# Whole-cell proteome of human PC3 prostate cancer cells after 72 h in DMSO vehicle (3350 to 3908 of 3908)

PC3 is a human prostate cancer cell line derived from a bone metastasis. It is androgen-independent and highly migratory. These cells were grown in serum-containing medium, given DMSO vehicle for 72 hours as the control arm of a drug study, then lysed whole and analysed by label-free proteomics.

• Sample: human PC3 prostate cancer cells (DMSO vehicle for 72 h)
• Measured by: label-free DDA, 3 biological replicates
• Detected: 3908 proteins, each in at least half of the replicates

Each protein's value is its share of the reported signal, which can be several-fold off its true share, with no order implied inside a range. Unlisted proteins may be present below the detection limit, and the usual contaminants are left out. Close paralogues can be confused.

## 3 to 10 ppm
AAR2 (Protein AAR2 homolog); AARSD1 (Alanyl-tRNA editing protein Aarsd1); ABCB10 (ATP-binding cassette sub-family B member 10, mitochondrial); ABCC4 (ATP-binding cassette sub-family C member 4); ABHD6 (Monoacylglycerol lipase ABHD6); ACSF3 (Malonate--CoA ligase ACSF3, mitochondrial); AGO1 (Protein argonaute-1); AGPAT1 (1-acyl-sn-glycerol-3-phosphate acyltransferase alpha); AGRN (Agrin); AGTRAP (Type-1 angiotensin II receptor-associated protein); ALKBH5 (RNA demethylase ALKBH5); ANGEL2 (Protein angel homolog 2); ANKRD28 (Serine/threonine-protein phosphatase 6 regulatory ankyrin repeat subunit A); AP5B1 (AP-5 complex subunit beta-1); AP5Z1 (AP-5 complex subunit zeta-1); ARF3 (ADP-ribosylation factor 3); ARF5 (ADP-ribosylation factor 5); ASAP2 (Arf-GAP with SH3 domain, ANK repeat and PH domain-containing protein 2); ASH2L (Set1/Ash2 histone methyltransferase complex subunit ASH2); ATAD2 (ATPase family AAA domain-containing protein 2); ATG5 (Autophagy protein 5); ATL2 (Atlastin-2); ATRN (Attractin); B3GALT6 (Beta-1,3-galactosyltransferase 6).
BACE2 (Beta-secretase 2); BCKDK (Branched-chain alpha-ketoacid dehydrogenase kinase); BNIP2 (BCL2/adenovirus E1B 19 kDa protein-interacting protein 2); BRD2 (Bromodomain-containing protein 2); BUB1B (Mitotic checkpoint serine/threonine-protein kinase BUB1 beta); CAMK1 (Calcium/calmodulin-dependent protein kinase type 1); CAPN7 (Calpain-7); CCDC9B (Coiled-coil domain-containing protein 9B); CCNH (Cyclin-H); CCNL2 (Cyclin-L2); CCNT1 (Cyclin-T1); CCNY (Cyclin-Y); CD68 (Macrosialin); CDC42EP4 (Cdc42 effector protein 4); CDK16 (Cyclin-dependent kinase 16); CDKN2AIPNL (CDKN2AIP N-terminal-like protein); CEP76 (Centrosomal protein of 76 kDa); CHCHD5 (Coiled-coil-helix-coiled-coil-helix domain-containing protein 5); CHD2 (Chromodomain-helicase-DNA-binding protein 2); CHTF18 (Chromosome transmission fidelity protein 18 homolog); CLN3 (Battenin); CMAS (N-acylneuraminate cytidylyltransferase); CMC2 (COX assembly mitochondrial protein 2 homolog); CNOT2 (CCR4-NOT transcription complex subunit 2).
CNOT3 (CCR4-NOT transcription complex subunit 3); CNOT7 (CCR4-NOT transcription complex subunit 7); CNPY4 (Protein canopy homolog 4); CNRIP1 (CB1 cannabinoid receptor-interacting protein 1); COG3 (Conserved oligomeric Golgi complex subunit 3); COG4 (Conserved oligomeric Golgi complex subunit 4); COQ5 (2-methoxy-6-polyprenyl-1,4-benzoquinol methylase, mitochondrial); COQ6 (Ubiquinone biosynthesis monooxygenase COQ6, mitochondrial); COQ8A (Atypical kinase COQ8A, mitochondrial); CORO1A (Coronin-1A); CPEB4 (Cytoplasmic polyadenylation element-binding protein 4); CPPED1 (Serine/threonine-protein phosphatase CPPED1); CPS1 (Carbamoyl-phosphate synthase [ammonia], mitochondrial); CPTP (Ceramide-1-phosphate transfer protein); CRELD2 (Protein disulfide isomerase CRELD2); CRYZL1 (Quinone oxidoreductase-like protein 1); CTDP1 (RNA polymerase II subunit A C-terminal domain phosphatase); CTDSPL2 (CTD small phosphatase-like protein 2); CWC15 (Spliceosome-associated protein CWC15 homolog); CWC27 (Spliceosome-associated protein CWC27 homolog); CYP27A1 (Sterol 26-hydroxylase, mitochondrial); DAGLB (Diacylglycerol lipase-beta); DCAF7 (DDB1- and CUL4-associated factor 7); DCUN1D3 (DCN1-like protein 3).
DCUN1D4 (DCN1-like protein 4); DDX10 (Probable ATP-dependent RNA helicase DDX10); DGAT1 (Diacylglycerol O-acyltransferase 1); DHX57 (Putative ATP-dependent RNA helicase DHX57); DNAJB12 (DnaJ homolog subfamily B member 12); DNAJC17 (DnaJ homolog subfamily C member 17); DNM1 (Dynamin-1); DNMBP (Dynamin-binding protein); DNPEP (Aspartyl aminopeptidase); DOCK10 (Dedicator of cytokinesis protein 10); DOLK (Dolichol kinase); DPF1 (Zinc finger protein neuro-d4); DPF3 (Zinc finger protein DPF3); DPH1 (2-(3-amino-3-carboxypropyl)histidine synthase subunit 1); DTX3L (E3 ubiquitin-protein ligase DTX3L); EHMT2 (Histone-lysine N-methyltransferase EHMT2); EIF4G3 (Eukaryotic translation initiation factor 4 gamma 3); EMC9 (ER membrane protein complex subunit 9); EPB41L1 (Band 4.1-like protein 1); EPM2AIP1 (EPM2A-interacting protein 1); EPN2 (Epsin-2); ERAL1 (GTPase Era, mitochondrial); ERCC6 (DNA excision repair protein ERCC-6); ERI3 (ERI1 exoribonuclease 3).
ERLIN1 (Erlin-1); ESRRA (Steroid hormone receptor ERR1); EXOG (Nuclease EXOG, mitochondrial); FAM8A1 (Protein FAM8A1); FBXO6 (F-box only protein 6); FERMT1 (Fermitin family homolog 1); FNBP1L (Formin-binding protein 1-like); FNDC3A (Fibronectin type-III domain-containing protein 3A); FNTB (Protein farnesyltransferase subunit beta); FRMD6 (FERM domain-containing protein 6); FUT11 (GDP-fucose protein O-fucosyltransferase 4); FYCO1 (FYVE and coiled-coil domain-containing protein 1); GADD45GIP1 (Large ribosomal subunit protein mL64); GALNT7 (N-acetylgalactosaminyltransferase 7); GGA1 (ADP-ribosylation factor-binding protein GGA1); GMPR2 (GMP reductase 2); GNA12 (Guanine nucleotide-binding protein subunit alpha-12); GNB1L (Guanine nucleotide-binding protein subunit beta-like protein 1); GNB4 (Guanine nucleotide-binding protein subunit beta-4); GNG2 (Guanine nucleotide-binding protein G(I)/G(S)/G(O) subunit gamma-2); GOLGA5 (Golgin subfamily A member 5); GOSR1 (Golgi SNAP receptor complex member 1); GPAM (Glycerol-3-phosphate acyltransferase 1, mitochondrial); GPN3 (GPN-loop GTPase 3).
GPR107 (Protein GPR107); GSK3A (Glycogen synthase kinase-3 alpha); GSN (Gelsolin); GTF2B (Transcription initiation factor IIB); GTF2E1 (General transcription factor IIE subunit 1); GTF2H1 (General transcription factor IIH subunit 1); GULP1 (PTB domain-containing engulfment adapter protein 1); GXYLT1 (Glucoside xylosyltransferase 1); H6PD (GDH/6PGL endoplasmic bifunctional protein); HAGH (Hydroxyacylglutathione hydrolase, mitochondrial); HAUS6 (HAUS augmin-like complex subunit 6); HEATR5B (HEAT repeat-containing protein 5B); HEATR6 (HEAT repeat-containing protein 6); HEBP1 (Heme-binding protein 1); HECTD3 (E3 ubiquitin-protein ligase HECTD3); HELLS (Lymphoid-specific helicase); HELZ2 (3'-5' exoribonuclease HELZ2); HID1 (Protein HID1); HIGD2A (HIG1 domain family member 2A, mitochondrial); HPF1 (Histone PARylation factor 1); HPS3 (BLOC-2 complex member HPS3); HPS6 (BLOC-2 complex member HPS6); HSF1 (Heat shock factor protein 1); IFIT1 (Antiviral innate immune response effector IFIT1).
IFIT5 (Interferon-induced protein with tetratricopeptide repeats 5); IMP4 (U3 small nucleolar ribonucleoprotein protein IMP4); INPPL1 (Phosphatidylinositol 3,4,5-trisphosphate 5-phosphatase 2); IPO13 (Importin-13); IRAK1 (Interleukin-1 receptor-associated kinase 1); IRF2BPL (Probable E3 ubiquitin-protein ligase IRF2BPL); IRF3 (Interferon regulatory factor 3); IST1 (IST1 homolog); ITGA1 (Integrin alpha-1); ITPR1 (Inositol 1,4,5-trisphosphate-gated calcium channel ITPR1); ITPRID2 (Protein ITPRID2); JAK1 (Tyrosine-protein kinase JAK1); JMJD1C (Probable JmjC domain-containing histone demethylation protein 2C); KATNA1 (Katanin p60 ATPase-containing subunit A1); KDM3B (Lysine-specific demethylase 3B); KIFC1 (Kinesin-like protein KIFC1); LACTB (Serine beta-lactamase-like protein LACTB, mitochondrial); LAMC2 (Laminin subunit gamma-2); LLGL1 (Lethal(2) giant larvae protein homolog 1); LLGL2 (LLGL scribble cell polarity complex component 2); LMF2 (Lipase maturation factor 2); LRCH4 (Leucine-rich repeat and calponin homology domain-containing protein 4); LRP1 (Prolow-density lipoprotein receptor-related protein 1); LRRC8A (Volume-regulated anion channel subunit LRRC8A).
LRRC8C (Volume-regulated anion channel subunit LRRC8C); LRRFIP1 (Leucine-rich repeat flightless-interacting protein 1); LRRFIP2 (Leucine-rich repeat flightless-interacting protein 2); MAD1L1 (Mitotic spindle assembly checkpoint protein MAD1); MAGED1 (Melanoma-associated antigen D1); MAIP1 (m-AAA protease-interacting protein 1, mitochondrial); MALSU1 (Mitochondrial assembly of ribosomal large subunit protein 1); MAN1A1 (Mannosyl-oligosaccharide 1,2-alpha-mannosidase IA); MAP3K4 (Mitogen-activated protein kinase kinase kinase 4); MARK2 (Serine/threonine-protein kinase MARK2); MED12 (Mediator of RNA polymerase II transcription subunit 12); MED24 (Mediator of RNA polymerase II transcription subunit 24); MEN1 (Menin); METTL3 (N(6)-adenosine-methyltransferase catalytic subunit METTL3); MFN2 (Mitofusin-2); MGAT1 (Alpha-1,3-mannosyl-glycoprotein 2-beta-N-acetylglucosaminyltransferase); MMP14 (Matrix metalloproteinase-14); MPHOSPH10 (U3 small nucleolar ribonucleoprotein protein MPP10); MRC2 (C-type mannose receptor 2); MRPS18C (Small ribosomal subunit protein bS18m); MRTFB (Myocardin-related transcription factor B); MSI2 (RNA-binding protein Musashi homolog 2); MT-ND2 (NADH-ubiquinone oxidoreductase chain 2); MTA3 (Metastasis-associated protein MTA3).
MYO1D (Unconventional myosin-Id); NAA38 (N-alpha-acetyltransferase 38, NatC auxiliary subunit); NADSYN1 (Glutamine-dependent NAD(+) synthetase); NAGA (Alpha-N-acetylgalactosaminidase); NECAP1 (Adaptin ear-binding coat-associated protein 1); NEFL (Neurofilament light polypeptide); NEK9 (Serine/threonine-protein kinase Nek9); NELFB (Negative elongation factor B); NEPRO (Nucleolus and neural progenitor protein); NFIB (Nuclear factor 1 B-type); NFYC (Nuclear transcription factor Y subunit gamma); NGLY1 (Peptide-N(4)-(N-acetyl-beta-glucosaminyl)asparagine amidase); NIPBL (Nipped-B-like protein); NIT1 (Deaminated glutathione amidase); NMRAL1 (NmrA-like family domain-containing protein 1); NMT2 (Glycylpeptide N-tetradecanoyltransferase 2); NOP16 (Nucleolar protein 16); NOP53 (Ribosome biogenesis protein NOP53); NUF2 (Kinetochore protein Nuf2); NVL (Nuclear valosin-containing protein-like); ODR4 (Protein odr-4 homolog); OGFR (Opioid growth factor receptor); OS9 (Protein OS-9); OSBPL11 (Oxysterol-binding protein-related protein 11).
OSBPL1A (Oxysterol-binding protein-related protein 1); OSBPL2 (Oxysterol-binding protein-related protein 2); OXA1L (Mitochondrial inner membrane protein OXA1L); PANX1 (Pannexin-1); PARP14 (Protein mono-ADP-ribosyltransferase PARP14); PAWR (PRKC apoptosis WT1 regulator protein); PCBP3 (Poly(rC)-binding protein 3); PCCB (Propionyl-CoA carboxylase beta chain, mitochondrial); PCYOX1L (Prenylcysteine oxidase 1-like); PDK1 ([Pyruvate dehydrogenase (acetyl-transferring)] kinase isozyme 1, mitochondrial); PDXP (Chronophin); PEX3 (Peroxisomal biogenesis factor 3); PGM2L1 (Glucose 1,6-bisphosphate synthase); PHAF1 (Phagosome assembly factor 1); PHF2 (Lysine-specific demethylase PHF2); PHF5A (PHD finger-like domain-containing protein 5A); PHKB (Phosphorylase b kinase regulatory subunit beta); PIAS2 (E3 SUMO-protein ligase PIAS2); PIGO (GPI ethanolamine phosphate transferase 3, catalytic subunit); PKN1 (Serine/threonine-protein kinase N1); PLCB4 (1-phosphatidylinositol 4,5-bisphosphate phosphodiesterase beta-4); PLCXD3 (PI-PLC X domain-containing protein 3); PLIN4 (Perilipin-4); PLPP3 (Phospholipid phosphatase 3).
POLR2M (DNA-directed RNA polymerase II subunit GRINL1A, isoforms 4/5); PPP1R13L (RelA-associated inhibitor); PPP1R9B (Neurabin-2); PRKAG2 (5'-AMP-activated protein kinase subunit gamma-2); PRPF38B (Pre-mRNA-splicing factor 38B); PRPSAP2 (Phosphoribosyl pyrophosphate synthase-associated protein 2); PRUNE1 (Exopolyphosphatase PRUNE1); PSMG4 (Proteasome assembly chaperone 4); PTK7 (Inactive tyrosine-protein kinase 7); PUM2 (Pumilio homolog 2); PXDN (Peroxidasin homolog); PYM1 (Partner of Y14 and mago); Q6ZSR9 (Uncharacterized protein FLJ45252); QNG1 (Queuosine 5'-phosphate N-glycosylase/hydrolase); QSER1 (Glutamine and serine-rich protein 1); RAB11FIP1 (Rab11 family-interacting protein 1); RAB33B (Ras-related protein Rab-33B); RAB3B (Ras-related protein Rab-3B); RAB43 (Ras-related protein Rab-43); RABGEF1 (Rab5 GDP/GTP exchange factor); RABL3 (Rab-like protein 3); RABL6 (Rab-like protein 6); RAD18 (E3 ubiquitin-protein ligase RAD18); RAD50 (DNA repair protein RAD50).
RALGAPA1 (Ral GTPase-activating protein subunit alpha-1); RAP2A (Ras-related protein Rap-2a); RBM33 (RNA-binding protein 33); RBM4B (RNA-binding protein 4B); RFX1 (MHC class II regulatory factor RFX1); RNF20 (E3 ubiquitin-protein ligase BRE1A); RNF214 (RING finger protein 214); RPP14 (Ribonuclease P protein subunit p14); RPS6KB1 (Ribosomal protein S6 kinase beta-1); RPUSD4 (Pseudouridylate synthase RPUSD4, mitochondrial); RRN3 (RNA polymerase I-specific transcription initiation factor RRN3); RSRC2 (Arginine/serine-rich coiled-coil protein 2); RTKN (Rhotekin); RTN4IP1 (NAD(P)H oxidoreductase RTN4IP1, mitochondrial); RUSF1 (RUS family member 1); RXRB (Retinoic acid receptor RXR-beta); SACS (Sacsin); SAR1B (Small COPII coat GTPase SAR1B); SARG (Specifically androgen-regulated gene protein); SDF2 (Stromal cell-derived factor 2); SFXN4 (Sideroflexin-4); SH3BGRL (Adapter SH3BGRL); SH3BP1 (SH3 domain-binding protein 1); SHOC2 (Leucine-rich repeat protein SHOC-2).
SIRT2 (NAD-dependent protein deacetylase sirtuin-2); SKA3 (Spindle and kinetochore-associated protein 3); SLC25A52 (Mitochondrial nicotinamide adenine dinucleotide transporter SLC25A52); SLC39A11 (Zinc transporter ZIP11); SLC4A2 (Anion exchange protein 2); SLFN5 (Schlafen family member 5); SLMAP (Sarcolemmal membrane-associated protein); SMAD5 (Mothers against decapentaplegic homolog 5); SMAP (Small acidic protein); SMARCAD1 (SWI/SNF-related matrix-associated actin-dependent regulator of chromatin subfamily A containing DEAD/H box 1); SMDT1 (Essential MCU regulator, mitochondrial); SMG1 (Serine/threonine-protein kinase SMG1); SMG8 (Nonsense-mediated mRNA decay factor SMG8); SMG9 (Nonsense-mediated mRNA decay factor SMG9); SNAP23 (Synaptosomal-associated protein 23); SNX17 (Sorting nexin-17); SNX6 (Sorting nexin-6); SP100 (Nuclear autoantigen Sp-100); SPTY2D1 (Protein SPT2 homolog); SRGAP2 (SLIT-ROBO Rho GTPase-activating protein 2); STAMBP (STAM-binding protein); STK4 (Serine/threonine-protein kinase 4); STRBP (Spermatid perinuclear RNA-binding protein); STRIP1 (Striatin-interacting protein 1).
STRN (Striatin); SUN1 (SUN domain-containing protein 1); SUPT6H (Transcription elongation factor SPT6); SYNJ1 (Synaptojanin-1); TAF5 (Transcription initiation factor TFIID subunit 5); TBC1D23 (TBC1 domain family member 23); TDP2 (Tyrosyl-DNA phosphodiesterase 2); THADA (tRNA (32-2'-O)-methyltransferase regulator THADA); TIMM17A (Mitochondrial import inner membrane translocase subunit Tim17-A); TLN2 (Talin-2); TMEM14B (Transmembrane protein 14B); TOM1L1 (TOM1-like protein 1); TOMM7 (Mitochondrial import receptor subunit TOM7 homolog); TOP2B (DNA topoisomerase 2-beta); TRA2A (Transformer-2 protein homolog alpha); TRABD (TraB domain-containing protein); TRAPPC1 (Trafficking protein particle complex subunit 1); TRAPPC11 (Trafficking protein particle complex subunit 11); TRIM24 (Transcription intermediary factor 1-alpha); TRIP10 (Cdc42-interacting protein 4); TRMT1L (tRNA (guanine(27)-N(2))-dimethyltransferase); TRMT2A (tRNA (uracil-5-)-methyltransferase homolog A); TRMU (Mitochondrial tRNA-specific 2-thiouridylase 1); TST (Thiosulfate sulfurtransferase).
TUBB8 (Tubulin beta-8 chain); TYMP (Thymidine phosphorylase); UBASH3B (Ubiquitin-associated and SH3 domain-containing protein B); UBR1 (E3 ubiquitin-protein ligase UBR1); UPF3B (Regulator of nonsense transcripts 3B); URGCP (Up-regulator of cell proliferation); USP32 (Ubiquitin carboxyl-terminal hydrolase 32); USP33 (Ubiquitin carboxyl-terminal hydrolase 33); USP34 (Ubiquitin carboxyl-terminal hydrolase 34); USP46 (Ubiquitin carboxyl-terminal hydrolase 46); USP54 (Ubiquitin carboxyl-terminal hydrolase 54); UTP4 (U3 small nucleolar RNA-associated protein 4 homolog); VPS13A (Intermembrane lipid transfer protein VPS13A); VPS13C (Intermembrane lipid transfer protein VPS13C); VPS26B (Vacuolar protein sorting-associated protein 26B); VPS37B (Vacuolar protein sorting-associated protein 37B); VPS8 (Vacuolar protein sorting-associated protein 8 homolog); WAPL (Wings apart-like protein homolog); WASHC1 (WASH complex subunit 1); WDR76 (WD repeat-containing protein 76); WNK4 (Serine/threonine-protein kinase WNK4); XAB2 (Pre-mRNA-splicing factor SYF1); XPO6 (Exportin-6); XRN1 (5'-3' exoribonuclease 1).
XYLB (Xylulose kinase); YEATS2 (YEATS domain-containing protein 2); YY1 (Transcriptional repressor protein YY1); ZC3H4 (Zinc finger CCCH domain-containing protein 4); ZCCHC8 (Zinc finger CCHC domain-containing protein 8); ZDHHC20 (Palmitoyltransferase ZDHHC20); ZGPAT (Zinc finger CCCH-type with G patch domain-containing protein); ZMYM2 (Zinc finger MYM-type protein 2); ZNF281 (Zinc finger protein 281); ZNF330 (Zinc finger protein 330); ZNF503 (Zinc finger protein 503); ZNF579 (Zinc finger protein 579); ZNHIT6 (Box C/D snoRNA protein 1).

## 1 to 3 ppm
AAGAB (Alpha- and gamma-adaptin-binding protein p34); ACTR1B (Beta-centractin); ACTR3B (Actin-related protein 3B); AFDN (Afadin); AHNAK2 (Protein AHNAK2); AJUBA (LIM domain-containing protein ajuba); ALG3 (Dol-P-Man:Man(5)GlcNAc(2)-PP-Dol alpha-1,3-mannosyltransferase); ALG5 (Dolichyl-phosphate beta-glucosyltransferase); AMFR (E3 ubiquitin-protein ligase AMFR); AMPD3 (AMP deaminase 3); ANAPC2 (Anaphase-promoting complex subunit 2); ANKRD50 (Ankyrin repeat domain-containing protein 50); ANO8 (Anoctamin-8); APOBEC3F (DNA dC->dU-editing enzyme APOBEC-3F); ARMC10 (Armadillo repeat-containing protein 10); ASL (Argininosuccinate lyase); ATP6V0A2 (V-type proton ATPase 116 kDa subunit a 2); BABAM1 (BRISC and BRCA1-A complex member 1); BAG4 (BAG family molecular chaperone regulator 4); BAK1 (Bcl-2 homologous antagonist/killer); BCAS3 (BCAS3 microtubule associated cell migration factor); BRAF (Serine/threonine-protein kinase B-raf); CBL (E3 ubiquitin-protein ligase CBL); CBLB (E3 ubiquitin-protein ligase CBL-B); CBX5 (Chromobox protein homolog 5); CCDC137 (Coiled-coil domain-containing protein 137); CDC42EP2 (Cdc42 effector protein 2); CDCA5 (Sororin); COG8 (Conserved oligomeric Golgi complex subunit 8); COMMD1 (COMM domain-containing protein 1).
CUL4A (Cullin-4A); CYFIP2 (Cytoplasmic FMR1-interacting protein 2); DCAF13 (DDB1- and CUL4-associated factor 13); DEF6 (Differentially expressed in FDCP 6 homolog); DERL2 (Derlin-2); DHRS1 (Dehydrogenase/reductase SDR family member 1); DHX33 (ATP-dependent RNA helicase DHX33); DLG3 (Disks large homolog 3); DYNLL2 (Dynein light chain 2, cytoplasmic); DYSF (Dysferlin); EIF1B (Eukaryotic translation initiation factor 1b); EPPK1 (Epiplakin); ESRP1 (Epithelial splicing regulatory protein 1); FAHD2B (Oxaloacetate tautomerase FAHD2B, mitochondrial); FBXO3 (F-box only protein 3); FBXW11 (F-box/WD repeat-containing protein 11); FITM2 (Acyl-coenzyme A diphosphatase FITM2); FMR1 (Fragile X messenger ribonucleoprotein 1); FTSJ1 (tRNA (cytidine(32)/guanosine(34)-2'-O)-methyltransferase); GIT1 (ARF GTPase-activating protein GIT1); GLA (Alpha-galactosidase A); GLMP (Glycosylated lysosomal membrane protein); GNAI1 (Guanine nucleotide-binding protein G(i) subunit alpha-1); GON7 (EKC/KEOPS complex subunit GON7); GPAT3 (Glycerol-3-phosphate acyltransferase 3); GRAMD1B (Protein Aster-B); HELZ (Probable helicase with zinc finger domain); HERC1 (Probable E3 ubiquitin-protein ligase HERC1); HMOX1 (Heme oxygenase 1); HS1BP3 (HCLS1-binding protein 3).
HTD2 (Hydroxyacyl-thioester dehydratase type 2, mitochondrial); ITSN2 (Intersectin-2); KANSL3 (KAT8 regulatory NSL complex subunit 3); KCTD21 (BTB/POZ domain-containing protein KCTD21); KHDRBS3 (KH domain-containing, RNA-binding, signal transduction-associated protein 3); KIF16B (Kinesin-like protein KIF16B); KIF20A (Kinesin-like protein KIF20A); KRI1 (Protein KRI1 homolog); KYAT1 (Kynurenine--oxoglutarate transaminase 1); LARP1B (La-related protein 1B); LRRC1 (Leucine-rich repeat-containing protein 1); MAP1A (Microtubule-associated protein 1A); MARCKSL1 (MARCKS-related protein); MARF1 (Meiosis regulator and mRNA stability factor 1); MCU (Calcium uniporter protein, mitochondrial); MECR (Enoyl-[acyl-carrier-protein] reductase, mitochondrial); MED21 (Mediator of RNA polymerase II transcription subunit 21); MEPCE (7SK snRNA methylphosphate capping enzyme); MRPL2 (Large ribosomal subunit protein uL2m); MRS2 (Magnesium transporter MRS2 homolog, mitochondrial); MST1R (Macrophage-stimulating protein receptor); MYL6B (Myosin light chain 6B); NADK (NAD kinase); NAXD (ATP-dependent (S)-NAD(P)H-hydrate dehydratase); NDUFB9 (NADH dehydrogenase [ubiquinone] 1 beta subcomplex subunit 9); NIPA2 (Magnesium transporter NIPA2); NME3 (Nucleoside diphosphate kinase 3); NR2F2 (COUP transcription factor 2); NT5E (5'-nucleotidase); NUDCD2 (NudC domain-containing protein 2).
OIP5 (Protein Mis18-beta); ORC2 (Origin recognition complex subunit 2); OSBPL3 (Oxysterol-binding protein-related protein 3); OTUD4 (OTU domain-containing protein 4); PARL (Presenilin-associated rhomboid-like protein, mitochondrial); PARVB (Beta-parvin); PCCA (Propionyl-CoA carboxylase alpha chain, mitochondrial); PCK2 (Phosphoenolpyruvate carboxykinase [GTP], mitochondrial); PCM1 (Pericentriolar material 1 protein); PDSS2 (All trans-polyprenyl-diphosphate synthase PDSS2); PEX16 (Peroxisomal membrane protein PEX16); PIAS1 (E3 SUMO-protein ligase PIAS1); PIP5K1C (Phosphatidylinositol 4-phosphate 5-kinase type-1 gamma); PLEKHF2 (Pleckstrin homology domain-containing family F member 2); POLE2 (DNA polymerase epsilon subunit 2); POLR3D (DNA-directed RNA polymerase III subunit RPC4); POMGNT1 (Protein O-linked-mannose beta-1,2-N-acetylglucosaminyltransferase 1); POU2F1 (POU domain, class 2, transcription factor 1); PPP1R12C (Protein phosphatase 1 regulatory subunit 12C); PPP3CC (Serine/threonine-protein phosphatase 2B catalytic subunit gamma isoform); PPP4R2 (Serine/threonine-protein phosphatase 4 regulatory subunit 2); PRKAR1B (cAMP-dependent protein kinase type I-beta regulatory subunit); PTGR3 (Prostaglandin reductase 3); PTPMT1 (Phosphatidylglycerophosphatase and protein-tyrosine phosphatase 1); PTPRK (Receptor-type tyrosine-protein phosphatase kappa); RAB2B (Ras-related protein Rab-2B); RASSF8 (Ras association domain-containing protein 8); REPS1 (RalBP1-associated Eps domain-containing protein 1); RNASEH2B (Ribonuclease H2 subunit B); RPRD1A (Regulation of nuclear pre-mRNA domain-containing protein 1A).
RSPRY1 (RING finger and SPRY domain-containing protein 1); SCAF8 (SR-related and CTD-associated factor 8); SIGMAR1 (Sigma non-opioid intracellular receptor 1); SIRT5 (NAD-dependent protein deacylase sirtuin-5, mitochondrial); SLC27A1 (Long-chain fatty acid transport protein 1); SLC4A11 (Solute carrier family 4 member 11); SMARCA2 (SWI/SNF-related matrix-associated actin-dependent regulator of chromatin subfamily A member 2); SMG5 (Nonsense-mediated mRNA decay factor SMG5); SNAP47 (Synaptosomal-associated protein 47); SNX14 (Sorting nexin-14); SPAG5 (Sperm-associated antigen 5); SPTLC3 (Serine palmitoyltransferase 3); STAT6 (Signal transducer and activator of transcription 6); SYTL2 (Synaptotagmin-like protein 2); TAF9B (Transcription initiation factor TFIID subunit 9B); TBC1D4 (TBC1 domain family member 4); TBK1 (Serine/threonine-protein kinase TBK1); TLE3 (Transducin-like enhancer protein 3); TMEM115 (Transmembrane protein 115); TMEM39A (Transmembrane protein 39A); TOM1 (Target of Myb1 membrane trafficking protein); TOX4 (TOX high mobility group box family member 4); TP53BP2 (Apoptosis-stimulating of p53 protein 2); TRIM32 (E3 ubiquitin-protein ligase TRIM32); TTC17 (Tetratricopeptide repeat protein 17); TTC27 (Tetratricopeptide repeat protein 27); TTPAL (Alpha-tocopherol transfer protein-like); UBFD1 (Ubiquitin domain-containing protein UBFD1); UBR2 (E3 ubiquitin-protein ligase UBR2); UGGT2 (UDP-glucose:glycoprotein glucosyltransferase 2).
UGT8 (2-hydroxyacylsphingosine 1-beta-galactosyltransferase); UHRF2 (E3 ubiquitin-protein ligase UHRF2); USP11 (Ubiquitin carboxyl-terminal hydrolase 11); USP22 (Ubiquitin carboxyl-terminal hydrolase 22); VPS52 (Vacuolar protein sorting-associated protein 52 homolog); WARS2 (Tryptophan--tRNA ligase, mitochondrial); WDR45 (WD repeat domain phosphoinositide-interacting protein 4); WIPI2 (WD repeat domain phosphoinositide-interacting protein 2); YTHDF1 (YTH domain-containing family protein 1); ZC3H7B (Zinc finger CCCH domain-containing protein 7B); ZNF217 (Zinc finger protein 217).

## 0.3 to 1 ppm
C6orf89 (Bombesin receptor-activated protein C6orf89); DDX55 (ATP-dependent RNA helicase DDX55); EHD3 (EH domain-containing protein 3); GUF1 (Translation factor GUF1, mitochondrial); ITPR2 (Inositol 1,4,5-trisphosphate-gated calcium channel ITPR2); KRT20 (Keratin, type I cytoskeletal 20); LENG8 (Leukocyte receptor cluster member 8); LRATD2 (Protein LRATD2); MAP2K4 (Dual specificity mitogen-activated protein kinase kinase 4); MAPKAPK2 (MAP kinase-activated protein kinase 2).
MCCC1 (Methylcrotonoyl-CoA carboxylase subunit alpha, mitochondrial); MELK (Maternal embryonic leucine zipper kinase); MKLN1 (Muskelin); NSD2 (Histone-lysine N-methyltransferase NSD2); PNMA1 (Paraneoplastic antigen Ma1); RTTN (Rotatin); SSH3 (Protein phosphatase Slingshot homolog 3); SYNE2 (Nesprin-2); TCTN3 (Tectonic-3); TGFB1I1 (Transforming growth factor beta-1-induced transcript 1 protein).
TMEM230 (Transmembrane protein 230); XRCC1 (DNA repair protein XRCC1); YEATS4 (YEATS domain-containing protein 4); ZMYM4 (Zinc finger MYM-type protein 4).

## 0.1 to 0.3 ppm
AMZ2 (Archaemetzincin-2).